Ketogenic LCT-MCT diet versus control diet in WM3000 melanoma xenograft tumors in mice

WM3000 is an NRAS-mutant human melanoma line, grown as xenografts in immunocompromised mice. The mice were fed a control diet or a ketogenic diet combining long-chain triglycerides with C8/C10 medium-chain triglycerides, which are readily converted into ketone bodies. Whole tumors were profiled with a targeted small-molecule panel.

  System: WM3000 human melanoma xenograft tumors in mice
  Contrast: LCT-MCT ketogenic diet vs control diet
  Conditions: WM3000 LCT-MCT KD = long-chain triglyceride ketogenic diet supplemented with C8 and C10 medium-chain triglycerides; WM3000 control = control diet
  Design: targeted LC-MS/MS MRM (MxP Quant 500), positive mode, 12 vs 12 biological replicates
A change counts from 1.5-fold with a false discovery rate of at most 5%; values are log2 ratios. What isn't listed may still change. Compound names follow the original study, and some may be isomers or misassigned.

Of 69 compounds tested, 6 were higher and 11 lower in “WM3000 LCT-MCT KD” than in “WM3000 control”.

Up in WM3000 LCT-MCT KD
  3-Aminobutyric acid — +4.9, 12/12 agree, q=1e-14
  Betaine — +1.6, 12/12 agree, q=0.0004
  Taurodeoxycholic acid — +1.4, 12/12 agree, q=0.02
  5-Aminopentanoic acid — +1.1, 10/12 agree, q=0.006
  1-Methylhistidine — +0.9, 12/12 agree, q=3e-07
  2-Aminobutyric acid — +0.6, 11/12 agree, q=0.01

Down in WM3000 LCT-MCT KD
  Eicosatrienoic acid — -1.4, 9/11 agree, q=0.05
  FA 20:2 — -1.2, 10/12 agree, q=0.01
  Threonine — -1.0, 12/12 agree, q=3e-07
  Hypoxanthine — -1.0, 12/12 agree, q=4e-05
  Homoarginine — -0.9, 12/12 agree, q=3e-05
  Lysine — -0.8, 12/12 agree, q=2e-08
  2-Aminoadipic acid — -0.7, 12/12 agree, q=0.001
  FA 21:1 — -0.7, 11/12 agree, q=0.03
  Tryptophan — -0.7, 12/12 agree, q=4e-06
  Choline — -0.6, 12/12 agree, q=3e-05
  Valine — -0.6, 12/12 agree, q=5e-07

3-Aminobutyric acid, betaine and 5-aminopentanoic acid rise. Essential amino acids such as threonine, lysine, tryptophan and valine fall, together with the polyunsaturated fatty acids FA 20:2 and eicosatrienoic acid.